Secreted proteins of Staphylococcus aureus USA300 LAC in stationary phase (1 to 254 of 508)

Wild-type Staphylococcus aureus USA300 LAC, a community-associated MRSA strain, was grown in tryptic soy broth for 15 hours into stationary phase. Proteins in the cell-free culture supernatant were precipitated with trichloroacetic acid and analysed by label-free LC-MS/MS. Many toxins in this strain are produced mainly after entry into stationary phase, under control of the agr quorum-sensing system.

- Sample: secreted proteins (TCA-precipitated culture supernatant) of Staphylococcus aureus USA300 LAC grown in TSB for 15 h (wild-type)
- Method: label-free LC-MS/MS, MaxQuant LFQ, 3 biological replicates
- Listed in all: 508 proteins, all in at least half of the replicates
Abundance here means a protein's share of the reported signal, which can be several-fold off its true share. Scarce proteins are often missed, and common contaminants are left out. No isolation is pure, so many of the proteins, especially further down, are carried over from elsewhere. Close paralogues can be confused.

- SAUSA300_0320 Triacylglycerol lipase | 180000 ppm
- SAUSA300_1058 Alpha-hemolysin | 78000 ppm
- SAUSA300_1988 Delta-hemolysin | 67000 ppm
- SAUSA300_2164 MAP domain-containing protein | 56000 ppm
- psmA4 Phenol-soluble modulin alpha 4 peptide | 50000 ppm
- lip Triacylglycerol lipase | 50000 ppm
- atl Bifunctional autolysin | 33000 ppm
- lukS-PV Panton-Valentine leukocidin, LukS-PV | 28000 ppm
- psmA1 Phenol-soluble modulin alpha 1 peptide | 25000 ppm, seen in 2 of 3
- psmA2 Phenol-soluble modulin alpha 2 peptide | 25000 ppm
- lukF-PV Panton-Valentine leukocidin, LukF-PV | 23000 ppm
- nuc Micrococcal nuclease | 23000 ppm
- SAUSA300_0883 Putative surface protein | 18000 ppm
- SAUSA300_pUSA010004 Uncharacterized protein | 17000 ppm
- sspB Cysteine protease | 15000 ppm
- SAUSA300_0602 Uncharacterized protein | 13000 ppm
- SAUSA300_0409 Myeloperoxidase inhibitor SPIN | 13000 ppm
- sspA Serine protease | 13000 ppm
- SAUSA300_1975 Uncharacterized leukocidin-like protein 2 | 12000 ppm
- SAUSA300_1974 Uncharacterized leukocidin-like protein 1 | 11000 ppm
- SAUSA300_1067 Antibacterial protein | 7900 ppm
- hlgA Gamma-hemolysin component A | 7800 ppm
- SAUSA300_1890 Staphopain A | 7500 ppm
- SAUSA300_0693 Putative lipoprotein | 6800 ppm
- pepF Oligoendopeptidase F | 6600 ppm
- SAUSA300_1759 DUF4888 domain-containing protein | 6300 ppm
- ltaS Lipoteichoic acid synthase | 6000 ppm
- SAUSA300_2579 N-acetylmuramoyl-L-alanine amidase domain protein | 6000 ppm
- eno Enolase | 5600 ppm
- SAUSA300_0307 5-nucleotidase, lipoprotein e(P4) family | 4800 ppm
- SAUSA300_1068 Antibacterial protein | 4700 ppm
- psmA3 Phenol-soluble modulin alpha 3 peptide | 4700 ppm
- rpoA DNA-directed RNA polymerase subunit alpha | 4700 ppm
- tsf Elongation factor Ts | 4500 ppm
- scn Staphylococcal complement inhibitor | 4100 ppm
- gap Glyceraldehyde-3-phosphate dehydrogenase | 3800 ppm
- hup DNA-binding protein HU | 3500 ppm
- fba Fructose-1,6-bisphosphate aldolase | 3500 ppm
- glpQ Glycerophosphoryl diester phosphodiesterase | 3300 ppm
- tuf Elongation factor Tu | 3200 ppm
- ear Ear protein | 2900 ppm
- serS Serine--tRNA ligase | 2800 ppm
- esxA Type VII secretion system extracellular protein A | 2700 ppm
- splB Serine protease SplB | 2700 ppm
- SAUSA300_0372 Putative lipoprotein | 2700 ppm
- plc 1-phosphatidylinositol phosphodiesterase | 2600 ppm
- pgi Glucose-6-phosphate isomerase | 2300 ppm
- hlgB Gamma-hemolysin component B | 2100 ppm
- efb Fibrinogen-binding protein | 2000 ppm
- isaB Immunodominant staphylococcal antigen B | 2000 ppm
- clfA Clumping factor A | 1800 ppm
- sak Staphylokinase | 1700 ppm
- chp Chemotaxis inhibitory protein | 1700 ppm
- sbi Immunoglobulin-binding protein Sbi | 1600 ppm
- mecA Penicillin-binding protein 2 | 1500 ppm
- fda Fructose-bisphosphate aldolase class 1 | 1500 ppm
- ahpC Alkyl hydroperoxide reductase C | 1500 ppm
- sle1 N-acetylmuramoyl-L-alanine amidase sle1 | 1500 ppm
- adh Alcohol dehydrogenase | 1300 ppm
- lpdA Dihydrolipoyl dehydrogenase | 1300 ppm
- guaB Inosine-5'-monophosphate dehydrogenase | 1300 ppm
- rplL Large ribosomal subunit protein bL12 | 1300 ppm
- asp23 Alkaline shock protein 23 | 1300 ppm
- splF Serine protease SplF | 1200 ppm
- esaA Type VII secretion system accessory factor EsaA | 1200 ppm
- pyk Pyruvate kinase | 1200 ppm
- acpP Acyl carrier protein | 1100 ppm
- rpsA 30S ribosomal protein S1 | 1100 ppm
- hchA Protein/nucleic acid deglycase HchA | 1100 ppm
- SAUSA300_0370 Putative staphylococcal enterotoxin | 1100 ppm
- hutU Urocanate hydratase | 1100 ppm
- glnA Glutamine synthetase | 1100 ppm
- fhs Formate--tetrahydrofolate ligase | 1000 ppm
- ldh2 L-lactate dehydrogenase 2 | 1000 ppm
- pdhB Pyruvate dehydrogenase E1 component, beta subunit | 1000 ppm
- prsA Foldase protein PrsA | 1000 ppm
- tig Trigger factor | 1000 ppm
- SAUSA300_0651 CHAP domain family | 1000 ppm
- tkt Transketolase | 1000 ppm
- gnd 6-phosphogluconate dehydrogenase, decarboxylating | 990 ppm
- acnA Aconitate hydratase | 950 ppm
- SAUSA300_2359 Amino acid ABC transporter, amino acid-binding protein | 950 ppm
- gpmA 2,3-bisphosphoglycerate-dependent phosphoglycerate mutase | 940 ppm
- pgk Phosphoglycerate kinase | 910 ppm
- ldh1 L-lactate dehydrogenase 1 | 910 ppm
- SAUSA300_0769 Putative lipoprotein | 910 ppm
- cysK Cysteine synthase | 900 ppm
- splA Serine protease SplA | 880 ppm
- ftnA Bacterial non-heme ferritin | 880 ppm
- gltX Glutamate--tRNA ligase | 870 ppm
- tpiA Triosephosphate isomerase | 870 ppm
- isaA Probable transglycosylase IsaA | 860 ppm
- seq Staphylococcal enterotoxin Q | 850 ppm
- guaA GMP synthase [glutamine-hydrolyzing] | 850 ppm
- pflB Formate acetyltransferase | 830 ppm
- sdhA Succinate dehydrogenase, flavoprotein subunit | 800 ppm, seen in 2 of 3
- SAUSA300_0964 Chitinase-related protein | 800 ppm
- trxA Thioredoxin | 790 ppm
- SAUSA300_0555 3-hexulose-6-phosphate synthase | 790 ppm
- katA Catalase | 790 ppm
- rplV Large ribosomal subunit protein uL22 | 770 ppm
- SAUSA300_0173 DUF4242 domain-containing protein | 750 ppm
- pckA Phosphoenolpyruvate carboxykinase (ATP) | 730 ppm
- SAUSA300_1697 Putative dipeptidase SAUSA300_1697 | 730 ppm
- SAUSA300_1656 Putative universal stress protein SAUSA300_1656 | 730 ppm
- dnaK Chaperone protein DnaK | 720 ppm
- clpL ATP-dependent Clp protease ATP-binding subunit ClpL | 690 ppm
- fusA Elongation factor G | 660 ppm
- SAUSA300_2436 Putative cell wall surface anchor family protein | 660 ppm
- rpsG Small ribosomal subunit protein uS7 | 630 ppm
- sucC Succinate--CoA ligase [ADP-forming] subunit beta | 630 ppm
- SAUSA300_1052 Fibrinogen-binding protein | 620 ppm
- SAUSA300_0618 ABC transporter, substrate-binding protein | 600 ppm
- ptsI Phosphoenolpyruvate-protein phosphotransferase | 580 ppm
- SAUSA300_1654 Uncharacterized peptidase SAUSA300_1654 | 580 ppm
- pdhA Pyruvate dehydrogenase E1 component subunit alpha | 570 ppm
- splC Serine protease SplC | 570 ppm
- codY Global transcriptional regulator CodY | 570 ppm
- rplQ Large ribosomal subunit protein bL17 | 550 ppm
- trxB Thioredoxin reductase | 550 ppm
- dps General stress protein 20U | 530 ppm
- aur Neutral metalloproteinase | 520 ppm
- pta Phosphate acetyltransferase | 510 ppm
- lukE Leukotoxin LukE | 500 ppm
- sodA Superoxide dismutase [Mn/Fe] 1 | 490 ppm
- sucD Succinate--CoA ligase | 470 ppm
- SAUSA300_0958 Transcriptional regulator | 470 ppm
- argS Arginine--tRNA ligase | 460 ppm
- pyrC Dihydroorotase | 460 ppm
- isdA Iron-regulated surface determinant protein A | 450 ppm
- SAUSA300_1725 Transaldolase | 430 ppm
- ileS Isoleucine--tRNA ligase | 430 ppm
- cspA Cold shock protein CspA | 410 ppm
- ackA Acetate kinase | 400 ppm
- clfB Clumping factor B | 390 ppm
- SAUSA300_1804 Glucosamine-6-phosphate isomerase | 390 ppm
- rpsB Small ribosomal subunit protein uS2 | 390 ppm
- SAUSA300_0816 UPF0337 protein SAUSA300_0816 | 390 ppm
- spoVG Putative septation protein SpoVG | 380 ppm
- SAUSA300_1685 UPF0478 protein SAUSA300_1685 | 380 ppm
- SAUSA300_2581 Putative surface anchored protein | 380 ppm
- SAUSA300_1653 UPF0173 metal-dependent hydrolase SAUSA300_1653 | 360 ppm
- atpD ATP synthase subunit beta | 360 ppm
- menB 1,4-dihydroxy-2-naphthoyl-CoA synthase | 360 ppm
- SAUSA300_2144 Alkaline shock response membrane anchor protein AmaP | 350 ppm
- SAUSA300_0385 YflT domain-containing protein | 350 ppm
- deoD Purine nucleoside phosphorylase DeoD-type | 350 ppm
- sdrE Serine-aspartate repeat-containing protein E | 340 ppm
- SAUSA300_1652 Usp domain-containing protein | 340 ppm
- metS Methionine--tRNA ligase | 340 ppm
- SAUSA300_0982 DUF697 domain-containing protein | 330 ppm, seen in 2 of 3
- infC Translation initiation factor IF-3 | 330 ppm
- SAUSA300_0070 Putative lysophospholipase | 330 ppm
- SAUSA300_1683 Chorismate mutase/phospho-2-dehydro-3-deoxyheptonate aldolase | 320 ppm
- rplA Large ribosomal subunit protein uL1 | 320 ppm
- odhA 2-oxoglutarate dehydrogenase E1 component | 320 ppm
- rocA 1-pyrroline-5-carboxylate dehydrogenase | 320 ppm
- clpP ATP-dependent Clp protease proteolytic subunit | 310 ppm
- rpsM Small ribosomal subunit protein uS13 | 310 ppm
- SAUSA300_1236 CAP domain-containing protein | 310 ppm
- SAUSA300_2132 UPF0457 protein SAUSA300_2132 | 310 ppm
- pyc Pyruvate carboxylase | 310 ppm
- SAUSA300_2315 Uncharacterized lipoprotein SAUSA300_2315 | 310 ppm
- SAUSA300_0859 NADH-dependent flavin oxidoreductase | 300 ppm
- glyA Serine hydroxymethyltransferase | 300 ppm
- ahpF Alkyl hydroperoxide reductase subunit F | 300 ppm
- rpsF Small ribosomal subunit protein bS6 | 290 ppm
- SAUSA300_1795 UPF0342 protein SAUSA300_1795 | 290 ppm
- gudB Glutamate dehydrogenase | 290 ppm
- rpsH Small ribosomal subunit protein uS8 | 280 ppm
- SAUSA300_0437 Lipoprotein | 280 ppm
- splE Serine protease SplE | 280 ppm
- hpf Ribosome hibernation promotion factor | 270 ppm
- rocD Ornithine aminotransferase | 270 ppm
- ilvE Branched-chain-amino-acid aminotransferase | 270 ppm
- thrS Threonine--tRNA ligase | 270 ppm
- fnbA Fibronectin-binding protein A | 270 ppm
- rplU Large ribosomal subunit protein bL21 | 260 ppm
- gpmI 2,3-bisphosphoglycerate-independent phosphoglycerate mutase | 260 ppm
- folD Bifunctional protein FolD | 260 ppm
- SAUSA300_0717 Ribonucleoside-diphosphate reductase | 260 ppm
- SAUSA300_2518 Uncharacterized hydrolase SAUSA300_2518 | 260 ppm
- adk Adenylate kinase | 260 ppm
- rplT Large ribosomal subunit protein bL20 | 260 ppm
- tpx Thiol peroxidase | 260 ppm
- rplY Large ribosomal subunit protein bL25 | 260 ppm
- SAUSA300_0025 5-nucleotidase family protein | 250 ppm
- SAUSA300_0916 Putative phosphoesterase SAUSA300_0916 | 250 ppm
- rplB Large ribosomal subunit protein uL2 | 250 ppm
- SAUSA300_0129 Acetoin(diacetyl) reductase | 240 ppm
- SAUSA300_0535 Putative pyridoxal phosphate-dependent acyltransferase | 230 ppm
- deoB Phosphopentomutase | 230 ppm
- SAUSA300_1909 Thioredoxin family protein | 230 ppm
- icd Isocitrate dehydrogenase | 230 ppm
- sek Staphylococcal enterotoxin K | 230 ppm
- frr Ribosome-recycling factor | 220 ppm
- ptsH Histidine-containing protein | 220 ppm
- SAUSA300_0234 Nitric oxide dioxygenase | 220 ppm
- cap5A Capsular polysaccharide biosynthesis protein Cap5A | 220 ppm, seen in 2 of 3
- SAUSA300_0857 Putative peptidyl-prolyl cis-trans isomerase | 220 ppm
- rplK Large ribosomal subunit protein uL11 | 220 ppm
- gcvH Glycine cleavage system H protein | 210 ppm
- groEL Chaperonin GroEL | 210 ppm
- leuS Leucine--tRNA ligase | 210 ppm
- purA Adenylosuccinate synthetase | 210 ppm
- lukD Leukotoxin LukD | 210 ppm
- efp Elongation factor P | 210 ppm
- deoC Deoxyribose-phosphate aldolase | 210 ppm
- SAUSA300_2254 Putative 2-hydroxyacid dehydrogenase SAUSA300_2254 | 200 ppm
- SAUSA300_0871 Uncharacterized protein SAUSA300_0871 | 200 ppm
- sarA Transcriptional regulator SarA | 200 ppm
- SAUSA300_0798 Lipoprotein | 200 ppm
- pbp3 Penicillin-binding protein 3 | 200 ppm
- ebpS Elastin-binding protein EbpS | 200 ppm
- ddh D-lactate dehydrogenase | 200 ppm
- SAUSA300_2484 Hydroxymethylglutaryl-CoA synthase | 190 ppm
- SAUSA300_0995 Dihydrolipoamide acetyltransferase component of pyruvate dehydrogenase complex | 190 ppm
- SAUSA300_1856 DJ-1_PfpI domain-containing protein | 180 ppm
- sdrD Serine-aspartate repeat-containing protein D | 180 ppm
- mqo Probable malate:quinone oxidoreductase | 180 ppm
- tarI1 Ribitol-5-phosphate cytidylyltransferase 1 | 180 ppm
- coa Staphylocoagulase | 180 ppm
- SAUSA300_2076 Putative aldehyde dehydrogenase | 180 ppm
- SAUSA300_2052 Single-stranded DNA-binding protein | 180 ppm
- cdr Coenzyme A disulfide reductase | 180 ppm
- clpC ATP-dependent Clp protease ATP-binding subunit ClpC | 180 ppm
- zwf Glucose-6-phosphate 1-dehydrogenase | 180 ppm
- ftsH ATP-dependent zinc metalloprotease FtsH | 180 ppm
- ftsZ Cell division protein FtsZ | 180 ppm
- SAUSA300_1491 Proline dipeptidase | 170 ppm
- rplE Large ribosomal subunit protein uL5 | 170 ppm
- purB Adenylosuccinate lyase | 170 ppm
- rplM Large ribosomal subunit protein uL13 | 170 ppm
- SAUSA300_0721 Transferrin receptor | 170 ppm
- rpsO Small ribosomal subunit protein uS15 | 170 ppm
- ppaC Probable manganese-dependent inorganic pyrophosphatase | 160 ppm
- cysS Cysteine--tRNA ligase | 160 ppm
- chdC Coproheme decarboxylase | 160 ppm
- SAUSA300_1684 Maebl | 160 ppm
- trpS Tryptophan--tRNA ligase | 160 ppm
- grpE Protein GrpE | 160 ppm
- SAUSA300_0992 Putative lipoprotein | 160 ppm
- SAUSA300_1674 Serine protease HtrA-like | 150 ppm
- mscL Large-conductance mechanosensitive channel | 150 ppm
- ftsL Cell division protein FtsL | 150 ppm
- pdxS Pyridoxal 5'-phosphate synthase subunit PdxS | 150 ppm
- valS Valine--tRNA ligase | 150 ppm
- pnp Polyribonucleotide nucleotidyltransferase | 150 ppm
- rpmD Large ribosomal subunit protein uL30 | 150 ppm
- SAUSA300_0408 Putative surface protein | 150 ppm
- gltA Citrate synthase | 150 ppm
- hysA Hyaluronate lyase | 140 ppm
- lysS Lysine--tRNA ligase | 140 ppm
- emp Extracellular matrix protein-binding protein emp | 140 ppm

Alpha-hemolysin, delta-hemolysin and the phenol-soluble modulin alpha peptides rank near the top. All of these are agr-controlled cytolysins typical of post-exponential growth. Lipases, the Panton-Valentine leukocidin, nuclease and the secreted proteases SspA, SspB and staphopain A are also abundant, while glycolytic enzymes and elongation factors are present at lower levels, likely from lysis.